puuR, HTH-type transcriptional regulator PuuR in Escherichia coli

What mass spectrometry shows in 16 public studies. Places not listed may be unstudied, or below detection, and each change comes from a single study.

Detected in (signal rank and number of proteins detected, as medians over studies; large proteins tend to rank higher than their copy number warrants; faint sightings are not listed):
biofilm: no. 1100 of 2400 (1 study)
cultured cells: no. 1300 of 2100 (11 studies, middle half 1100 to 1600)
cultured cells (Escherichia coli with Escherichia virus T7): no. 1700 of 2700 (1 study)

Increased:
Escherichia coli W3110 Δrha cells carrying a rhamnose-inducible expression vector, grown in LB; periplasmic hGH production (DsbA signal peptide) vs empty vector: quantified only in DsbA-hGH (n=3)
Escherichia coli K-12 MG1655 cells grown in MOPS glucose minimal medium; aerobic vs anaerobic growth, wild type: 6.2x (n=3)
Escherichia coli K-12 MG1655 cells grown in Gutnick minimal medium and nitrogen-starved for 24 h; hfq deletion vs wild type: 1.4x (n=3)

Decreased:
Escherichia coli K-12 cells; editing-deficient IleRS vs wild-type IleRS, both with clpB deletion and valine added: 2.5x (n=4)
Escherichia coli K-12 cells; editing-deficient IleRS vs wild-type IleRS, both with clpB deletion and norvaline added: 5.1x (n=4)
Escherichia coli K-12 cells; valine added vs no addition, editing-deficient IleRS with clpB deletion: 2.6x (n=4)
Escherichia coli K-12 cells; norvaline added vs no addition, editing-deficient IleRS with clpB deletion: 1.8x (n=4); this study has 2 more such comparisons
Escherichia coli K-12 MG1655 cells grown in MOPS glucose minimal medium; fur deletion vs wild type, aerobic growth: 1.9x (n=3)
Escherichia coli K-12 MG1655 cultures; lon E240K suppressor vs rnpA49 parent, both at 30 C: 1.7x (n=2)
Escherichia coli K-12 MG1655 cultures; lon E240K suppressor vs rnpA49 parent, both at 40 C: 1.5x (n=2)
Escherichia coli BW25113 cells grown in Mueller Hinton broth, exponential phase; tolC ybjP double deletion vs wild type, exponential phase: 4x (n=3)
Escherichia coli BW25113 cells grown in Mueller Hinton broth, stationary phase; tolC ybjP double deletion vs wild type, stationary phase: 2.2x (n=3)

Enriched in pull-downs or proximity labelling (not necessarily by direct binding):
pull-downs from Escherichia coli MG1655 lysate with immobilized DXPS-ABP 1 adducts; DXPS-ABP 1 adduct pull-down vs biotin control: 2.3x (n=3, technical repeats)